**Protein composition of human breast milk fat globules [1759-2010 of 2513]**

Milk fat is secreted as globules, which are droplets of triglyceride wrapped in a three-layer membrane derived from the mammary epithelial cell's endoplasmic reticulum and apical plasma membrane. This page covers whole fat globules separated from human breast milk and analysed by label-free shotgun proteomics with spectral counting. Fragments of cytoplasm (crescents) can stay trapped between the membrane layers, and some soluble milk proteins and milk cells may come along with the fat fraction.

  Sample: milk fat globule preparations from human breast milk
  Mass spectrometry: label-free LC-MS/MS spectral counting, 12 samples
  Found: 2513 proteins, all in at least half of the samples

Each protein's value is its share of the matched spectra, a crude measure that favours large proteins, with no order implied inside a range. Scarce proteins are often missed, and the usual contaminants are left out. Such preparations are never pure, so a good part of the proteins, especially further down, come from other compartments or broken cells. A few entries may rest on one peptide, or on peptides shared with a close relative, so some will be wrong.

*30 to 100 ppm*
ACO2 (Aconitate hydratase, mitochondrial): usual location: mitochondrion; ACTBL2 (Beta-actin-like protein 2): usual location: cytoplasm and cytoskeleton; ADGRG6 (Adhesion G-protein coupled receptor G6): usual location: cell membrane; ADRB2 (Beta-2 adrenergic receptor): usual location: cell membrane and early endosome; ADSL (Adenylosuccinate lyase); AHSG (Alpha-2-HS-glycoprotein): usual location: secreted; ALCAM (CD166 antigen): usual location: cell membrane and cell projection; ALG1 (Chitobiosyldiphosphodolichol beta-mannosyltransferase): usual location: endoplasmic reticulum; ALG11 (GDP-Man:Man(3)GlcNAc(2)-PP-Dol alpha-1,2-mannosyltransferase): usual location: endoplasmic reticulum; ALG12 (Dol-P-Man:Man(7)GlcNAc(2)-PP-Dol alpha-1,6-mannosyltransferase): usual location: endoplasmic reticulum; AP1S1 (AP-1 complex subunit sigma-1A): usual location: Golgi and cytoplasmic vesicle membrane; AP3M1 (AP-3 complex subunit mu-1): usual location: Golgi and cytoplasmic vesicle membrane; APOOL (MICOS complex subunit MIC27): usual location: mitochondrion; ARHGAP10 (Rho GTPase-activating protein 10): usual location: cytoplasm and perinuclear region; ARMH3 (Armadillo-like helical domain-containing protein 3): usual location: Golgi and cytoplasm; ARSA (Arylsulfatase A): usual location: endoplasmic reticulum and lysosome; ASAH1 (Acid ceramidase): usual location: lysosome and secreted.
ASRGL1 (Isoaspartyl peptidase/L-asparaginase): usual location: cytoplasm; ATP1A1/ATP1A2/ATP1A3 (Sodium/potassium-transporting ATPase subunit alpha-1): usual location: cell membrane and basolateral cell membrane; ATP2B1 (Plasma membrane calcium-transporting ATPase 1): usual location: cell membrane and basolateral cell membrane; ATP5MD (ATP synthase membrane subunit DAPIT, mitochondrial); ATP5MG (ATP synthase F(0) complex subunit g, mitochondrial): usual location: mitochondrion; ATP5PD (ATP synthase peripheral stalk subunit d, mitochondrial): usual location: mitochondrion; ATP6AP2 (Renin receptor): usual location: endoplasmic reticulum and lysosome; AVL9 (Late secretory pathway protein AVL9 homolog): usual location: recycling endosome and membrane; B3GLCT (Beta-1,3-glucosyltransferase): usual location: endoplasmic reticulum; BAG5 (BAG family molecular chaperone regulator 5); BAX (Apoptosis regulator BAX): usual location: mitochondrion and cytoplasm; BDH2 (3-hydroxybutyrate dehydrogenase type 2); C11orf52 (Uncharacterized protein C11orf52); C1GALT1 (Glycoprotein-N-acetylgalactosamine 3-beta-galactosyltransferase 1): usual location: membrane; C1GALT1C1 (C1GALT1-specific chaperone 1): usual location: membrane; C6orf15 (Uncharacterized protein C6orf15): usual location: secreted and extracellular space; CAMK2D (Calcium/calmodulin-dependent protein kinase type II subunit delta): usual location: cell membrane and sarcolemma.
CASP8 (Caspase-8): usual location: cytoplasm and nucleus; CC2D1B (Coiled-coil and C2 domain-containing protein 1B): usual location: nucleus; CCDC124 (Coiled-coil domain-containing protein 124): usual location: cytoplasm and cytoskeleton; CD151 (CD151 antigen): usual location: cell membrane; CD63 (CD63 antigen): usual location: cell membrane and lysosome; CDH1 (Cadherin-1): usual location: cell junction and adherens junction; CEPT1 (Choline/ethanolaminephosphotransferase 1): usual location: endoplasmic reticulum and nucleus; CFI (Complement factor I): usual location: secreted and extracellular space; CFL2 (Cofilin-2): usual location: nucleus and cytoplasm; CHMP2A (Charged multivesicular body protein 2a): usual location: late endosome membrane and nucleus; CHMP4A (Charged multivesicular body protein 4a): usual location: cytoplasmic vesicle membrane and late endosome membrane; CLASP1 (CLIP-associating protein 1): usual location: cytoplasm and cytoskeleton; CMTM6 (CKLF-like MARVEL transmembrane domain-containing protein 6): usual location: cell membrane and early endosome membrane; CNPY3 (Protein canopy homolog 3): usual location: endoplasmic reticulum; COX4I1 (Cytochrome c oxidase subunit 4 isoform 1, mitochondrial): usual location: mitochondrion; CPQ (Carboxypeptidase Q): usual location: endoplasmic reticulum and Golgi; CREG1 (Protein CREG1): usual location: secreted.
CRELD2 (Protein disulfide isomerase CRELD2): usual location: endoplasmic reticulum; CRKL (Crk-like protein); CSNK1G2 (Casein kinase I isoform gamma-2): usual location: cytoplasm and cell cortex; CSNK2A2 (Casein kinase II subunit alpha'): usual location: nucleus and cytoplasm; CSNK2B (Casein kinase II subunit beta): usual location: nucleus; CTH (Cystathionine gamma-lyase): usual location: cytoplasm; CTSA (Lysosomal protective protein): usual location: lysosome; CUL1 (Cullin-1); CUL5 (Cullin-5): usual location: nucleus; CYB5R2 (NADH-cytochrome b5 reductase 2); DAG1 (Dystroglycan 1): usual location: secreted and extracellular space; DCTN5 (Dynactin subunit 5): usual location: cytoplasm and cytoskeleton; DNAJB12 (DnaJ homolog subfamily B member 12): usual location: endoplasmic reticulum and nucleus; DNAJC10 (DnaJ homolog subfamily C member 10): usual location: endoplasmic reticulum; DNASE1L1 (Deoxyribonuclease-1-like 1): usual location: endoplasmic reticulum; DSP (Desmoplakin): usual location: cell junction and desmosome; DYNLRB1 (Dynein light chain roadblock-type 1): usual location: cytoplasm and cytoskeleton.
EFL1 (Elongation factor-like GTPase 1); EFNB2 (Ephrin-B2): usual location: cell membrane and cell junction; EIF2AK2 (Interferon-induced, double-stranded RNA-activated protein kinase): usual location: cytoplasm and nucleus; ELAVL1 (ELAV-like protein 1): usual location: cytoplasm and nucleus; ELOB (Elongin-B): usual location: nucleus; EMC3 (ER membrane protein complex subunit 3): usual location: endoplasmic reticulum; EMC8 (ER membrane protein complex subunit 8): usual location: endoplasmic reticulum; ENOSF1 (Mitochondrial enolase superfamily member 1): usual location: mitochondrion; EPHA7 (Ephrin type-A receptor 7): usual location: cell membrane; ERG28 (Ergosterol biosynthetic protein 28 homolog): usual location: endoplasmic reticulum; ETFB (Electron transfer flavoprotein subunit beta): usual location: mitochondrion; EXOC1 (Exocyst complex component 1): usual location: midbody and midbody ring; EXOC4 (Exocyst complex component 4): usual location: midbody and midbody ring; F11R (Junctional adhesion molecule A): usual location: cell junction and tight junction; F9 (Coagulation factor IX): usual location: secreted; FAM241A (Uncharacterized protein FAM241A): usual location: membrane; FAM98A (Protein FAM98A).
FCHO2 (F-BAR domain only protein 2): usual location: membrane and clathrin-coated pit; FGFBP1 (Fibroblast growth factor-binding protein 1): usual location: secreted and extracellular space; FGGY (FGGY carbohydrate kinase domain-containing protein); FKBP15 (FK506-binding protein 15): usual location: cytoplasm and cell projection; FN3K (Fructosamine-3-kinase); FNDC3A (Fibronectin type-III domain-containing protein 3A): usual location: Golgi; G6PC3 (Glucose-6-phosphatase 3): usual location: endoplasmic reticulum; GALNT3 (Polypeptide N-acetylgalactosaminyltransferase 3): usual location: Golgi; GCLM (Glutamate--cysteine ligase regulatory subunit); GGCT (Gamma-glutamylcyclotransferase); GK3/GK (Glycerol kinase 3): usual location: mitochondrion and cytoplasm; GNA14 (Guanine nucleotide-binding protein subunit alpha-14); GNG5 (Guanine nucleotide-binding protein G(I)/G(S)/G(O) subunit gamma-5): usual location: cell membrane; GNPNAT1 (Glucosamine 6-phosphate N-acetyltransferase): usual location: Golgi and endosome membrane; GPRC5C (G-protein coupled receptor family C group 5 member C): usual location: cell membrane and cytoplasmic vesicle membrane; GSK3A (Glycogen synthase kinase-3 alpha); GSTA1 (Glutathione S-transferase A1): usual location: cytoplasm.
GSTM2 (Glutathione S-transferase Mu 2): usual location: cytoplasm; GTPBP1 (GTP-binding protein 1): usual location: cytoplasm; GUSB (Beta-glucuronidase): usual location: lysosome; H3-3A (Histone H3.3): usual location: nucleus and chromosome; H3C15 (Histone H3.2): usual location: nucleus and chromosome; HACD2 (Very-long-chain (3R)-3-hydroxyacyl-CoA dehydratase 2): usual location: endoplasmic reticulum; HEXB (Beta-hexosaminidase subunit beta): usual location: lysosome and cytoplasmic vesicle; HGS (Hepatocyte growth factor-regulated tyrosine kinase substrate): usual location: cytoplasm and early endosome membrane; HK1 (Hexokinase-1): usual location: mitochondrion and cytoplasm; HMGCL (Hydroxymethylglutaryl-CoA lyase, mitochondrial): usual location: mitochondrion and peroxisome; HNRNPA3 (Heterogeneous nuclear ribonucleoprotein A3): usual location: nucleus; HPN (Serine protease hepsin): usual location: cell membrane and apical cell membrane; HSD11B2 (11-beta-hydroxysteroid dehydrogenase type 2): usual location: microsome and endoplasmic reticulum; IDE (Insulin-degrading enzyme): usual location: cytoplasm and cytosol; IGF2R (Cation-independent mannose-6-phosphate receptor): usual location: Golgi and endosome membrane; IGKV1-5 (Immunoglobulin kappa variable 1-5): usual location: secreted and cell membrane; IGKV4-1 (Immunoglobulin kappa variable 4-1): usual location: secreted and cell membrane.
IMMT (MICOS complex subunit MIC60): usual location: mitochondrion; IMPA1 (Inositol monophosphatase 1): usual location: cytoplasm; IPO4 (Importin-4): usual location: cytoplasm and nucleus; ITGAV (Integrin alpha-V): usual location: cell membrane and cell junction; JOSD2 (Josephin-2): usual location: cytoplasm and cytosol; KLK6 (Kallikrein-6): usual location: secreted and nucleus; KPNA1 (Importin subunit alpha-5): usual location: cytoplasm and nucleus; KPNA6 (Importin subunit alpha-7); KRTCAP2 (Dolichyl-diphosphooligosaccharide--protein glycosyltransferase subunit KCP2): usual location: endoplasmic reticulum; LACTB2 (Endoribonuclease LACTB2): usual location: mitochondrion; LDHAL6B (L-lactate dehydrogenase A-like 6B); LGALS1 (Galectin-1): usual location: secreted and extracellular space; LHFPL2 (LHFPL tetraspan subfamily member 2 protein): usual location: membrane; LSM2 (U6 snRNA-associated Sm-like protein LSm2): usual location: nucleus; LSR (Lipolysis-stimulated lipoprotein receptor): usual location: cell membrane and cell junction; LY6D (Lymphocyte antigen 6D): usual location: cell membrane; MAP2K4 (Dual specificity mitogen-activated protein kinase kinase 4): usual location: cytoplasm and nucleus.
MGST3 (Glutathione S-transferase 3, mitochondrial): usual location: mitochondrion; MOCS2 (Molybdopterin synthase catalytic subunit): usual location: cytoplasm and cytosol; MYL1/MYL3 (Myosin light chain 1/3, skeletal muscle isoform); NAA10 (N-alpha-acetyltransferase 10): usual location: cytoplasm and nucleus; NAA25 (N-alpha-acetyltransferase 25, NatB auxiliary subunit): usual location: cytoplasm; NAGLU (Alpha-N-acetylglucosaminidase): usual location: lysosome; NAXE (NAD(P)H-hydrate epimerase): usual location: mitochondrion and secreted; NCCRP1 (F-box only protein 50): usual location: cytoplasm; NDRG3 (Protein NDRG3); NDST1/NDST3/NDST4 (Bifunctional heparan sulfate N-deacetylase/N-sulfotransferase 1): usual location: Golgi; NDUFB9 (NADH dehydrogenase [ubiquinone] 1 beta subcomplex subunit 9): usual location: mitochondrion; NDUFS2 (NADH dehydrogenase [ubiquinone] iron-sulfur protein 2, mitochondrial): usual location: mitochondrion; NDUFS8 (NADH dehydrogenase [ubiquinone] iron-sulfur protein 8, mitochondrial): usual location: mitochondrion; NECTIN4 (Nectin-4): usual location: cell membrane and cell junction; NEDD4L (E3 ubiquitin-protein ligase NEDD4-like): usual location: cytoplasm and Golgi; NENF (Neudesin): usual location: secreted and extracellular space; NHERF2 (Na(+)/H(+) exchange regulatory cofactor NHE-RF2): usual location: endomembrane system and nucleus.
NPM1 (Nucleophosmin): usual location: nucleus and nucleolus; NUDT19 (Acyl-coenzyme A diphosphatase NUDT19): usual location: peroxisome; ORMDL3 (ORM1-like protein 3): usual location: endoplasmic reticulum; OSBPL10 (Oxysterol-binding protein-related protein 10): usual location: cytoplasm and cytoskeleton; PARVA (Alpha-parvin): usual location: cell junction and focal adhesion; PCDHB4 (Protocadherin beta-4): usual location: cell membrane; PDCD5 (Programmed cell death protein 5); PDGFC (Platelet-derived growth factor C): usual location: cytoplasm and cytosol; PDHB (Pyruvate dehydrogenase E1 component subunit beta, mitochondrial): usual location: mitochondrion; PEPD (Xaa-Pro dipeptidase); PFAS (Phosphoribosylformylglycinamidine synthase): usual location: cytoplasm; PIGK (GPI-anchor transamidase): usual location: endoplasmic reticulum; PIGO (GPI ethanolamine phosphate transferase 3, catalytic subunit): usual location: endoplasmic reticulum; PIGT (GPI-anchor transamidase component PIGT): usual location: endoplasmic reticulum; PIN1 (Peptidyl-prolyl cis-trans isomerase NIMA-interacting 1): usual location: nucleus and cytoplasm; PIP4K2A (Phosphatidylinositol 5-phosphate 4-kinase type-2 alpha): usual location: cell membrane and nucleus; PIP5K1A (Phosphatidylinositol 4-phosphate 5-kinase type-1 alpha): usual location: cell membrane and cytoplasm.
PLBD1 (Phospholipase B-like 1): usual location: lysosome; PNPLA6 (Patatin-like phospholipase domain-containing protein 6): usual location: endoplasmic reticulum; POLR2H (DNA-directed RNA polymerases I, II, and III subunit RPABC3): usual location: nucleus and nucleolus; PPCS (Phosphopantothenate--cysteine ligase); PPP5C (Serine/threonine-protein phosphatase 5): usual location: nucleus and cytoplasm; PRKAB1 (5'-AMP-activated protein kinase subunit beta-1); PRKCA/PRKCB (Protein kinase C alpha type): usual location: cytoplasm and cell membrane; PRKCE (Protein kinase C epsilon type): usual location: cytoplasm and cytoskeleton; PRMT5 (Protein arginine N-methyltransferase 5): usual location: cytoplasm and nucleus; PRRG1 (Transmembrane gamma-carboxyglutamic acid protein 1): usual location: membrane; PTP4A3 (Protein tyrosine phosphatase type IVA 3): usual location: cell membrane and early endosome; PURB (Transcriptional regulator protein Pur-beta): usual location: nucleus; RAB11FIP5 (Rab11 family-interacting protein 5): usual location: cytoplasm and recycling endosome membrane; RAB15 (Ras-related protein Rab-15): usual location: cell membrane; RAB4B (Ras-related protein Rab-4B): usual location: cell membrane and early endosome membrane; RABL3 (Rab-like protein 3); RANBP1 (Ran-specific GTPase-activating protein).
RAP1GDS1 (Rap1 GTPase-GDP dissociation stimulator 1): usual location: cytoplasm and cytosol; RBM3 (RNA-binding protein 3): usual location: nucleus and cytoplasm; REPS1 (RalBP1-associated Eps domain-containing protein 1): usual location: membrane and clathrin-coated pit; RGL2 (Ral guanine nucleotide dissociation stimulator-like 2); RPS29 (Small ribosomal subunit protein uS14): usual location: cytoplasm and cytosol; RPS6KA3 (Ribosomal protein S6 kinase alpha-3): usual location: nucleus and cytoplasm; RTCA (RNA 3'-terminal phosphate cyclase): usual location: nucleus and nucleoplasm; S100A11 (Protein S100-A11): usual location: cytoplasm and nucleus; S100A6 (Protein S100-A6): usual location: nucleus and cytoplasm; SCAMP3 (Secretory carrier-associated membrane protein 3): usual location: membrane; SCFD2 (Sec1 family domain-containing protein 2); SCYL1 (N-terminal kinase-like protein): usual location: cytoplasm and cytoskeleton; SDF4 (45 kDa calcium-binding protein): usual location: Golgi and cytoplasm; SELENOI (Ethanolaminephosphotransferase 1): usual location: endoplasmic reticulum; SEPTIN11 (Septin-11): usual location: cytoplasm and cytoskeleton; SETD3 (Actin-histidine N-methyltransferase): usual location: cytoplasm and nucleus; SGTA (Small glutamine-rich tetratricopeptide repeat-containing protein alpha): usual location: cytoplasm and nucleus.
SH3GL1 (Endophilin-A2): usual location: cytoplasm and early endosome membrane; SHISAL2B (Protein shisa-like-2B): usual location: membrane; SLC1A2 (Excitatory amino acid transporter 2): usual location: cell membrane; SLC29A1 (Equilibrative nucleoside transporter 1): usual location: basolateral cell membrane and apical cell membrane; SLC30A7 (Zinc transporter 7): usual location: Golgi and cytoplasmic vesicle; SLC39A11 (Zinc transporter ZIP11): usual location: cell membrane and nucleus; SLC50A1 (Sugar transporter SWEET1): usual location: Golgi and cell membrane; SLIRP (SRA stem-loop-interacting RNA-binding protein, mitochondrial): usual location: mitochondrion and nucleus; SNF8 (Vacuolar-sorting protein SNF8): usual location: cytoplasm and endosome membrane; SORT1 (Sortilin): usual location: Golgi and endosome membrane; SPPL2A (Signal peptide peptidase-like 2A): usual location: late endosome membrane and lysosome; SPTLC2 (Serine palmitoyltransferase 2): usual location: endoplasmic reticulum; SRM (Spermidine synthase); STC1 (Stanniocalcin-1): usual location: secreted; STX17 (Syntaxin-17): usual location: endoplasmic reticulum and smooth endoplasmic reticulum membrane; SUMF1 (Formylglycine-generating enzyme): usual location: endoplasmic reticulum; SYVN1 (E3 ubiquitin-protein ligase synoviolin): usual location: endoplasmic reticulum.
TES (Testin): usual location: cytoplasm and cell junction; TFPI (Tissue factor pathway inhibitor): usual location: secreted and microsome membrane; TFRC (Transferrin receptor protein 1): usual location: cell membrane and melanosome; TMEM238 (Transmembrane protein 238): usual location: membrane; TMEM87A (Transmembrane protein 87A): usual location: cell membrane and Golgi; TMTC3 (Protein O-mannosyl-transferase TMTC3): usual location: membrane and endoplasmic reticulum; TMX4 (Thioredoxin-related transmembrane protein 4): usual location: nucleus and endoplasmic reticulum; TNFRSF1A (Tumor necrosis factor receptor superfamily member 1A): usual location: cell membrane and Golgi; TNFSF10 (Tumor necrosis factor ligand superfamily member 10): usual location: cell membrane and secreted; TOM1L1 (TOM1-like protein 1): usual location: Golgi and endosome membrane; TOMM34 (Mitochondrial import receptor subunit TOM34): usual location: cytoplasm and mitochondrion; TPMT (Thiopurine S-methyltransferase): usual location: cytoplasm; TRADD (Tumor necrosis factor receptor type 1-associated DEATH domain protein): usual location: nucleus and cytoplasm; TRAPPC3 (Trafficking protein particle complex subunit 3): usual location: Golgi and endoplasmic reticulum; TRIM4 (E3 ubiquitin-protein ligase TRIM4): usual location: cytoplasm; TSPAN6 (Tetraspanin-6): usual location: membrane; TTC1 (Tetratricopeptide repeat protein 1).
TTC37 (Tetratricopeptide repeat protein 37); TTC39B (Tetratricopeptide repeat protein 39B); TUFM (Elongation factor Tu, mitochondrial): usual location: mitochondrion; UBA3 (NEDD8-activating enzyme E1 catalytic subunit); UBE2L6 (Ubiquitin/ISG15-conjugating enzyme E2 L6); UBE2M (NEDD8-conjugating enzyme Ubc12); UBE4A (Ubiquitin conjugation factor E4 A): usual location: cytoplasm; UCHL5 (Ubiquitin carboxyl-terminal hydrolase isozyme L5): usual location: cytoplasm and nucleus; UGT8 (2-hydroxyacylsphingosine 1-beta-galactosyltransferase): usual location: membrane and endoplasmic reticulum; UNC45A (Protein unc-45 homolog A): usual location: cytoplasm and perinuclear region; UQCR10 (Cytochrome b-c1 complex subunit 9): usual location: mitochondrion; VKORC1 (Vitamin K epoxide reductase complex subunit 1): usual location: endoplasmic reticulum; WFS1 (Wolframin): usual location: endoplasmic reticulum and cytoplasmic vesicle; YIF1A (Protein YIF1A): usual location: endoplasmic reticulum and Golgi.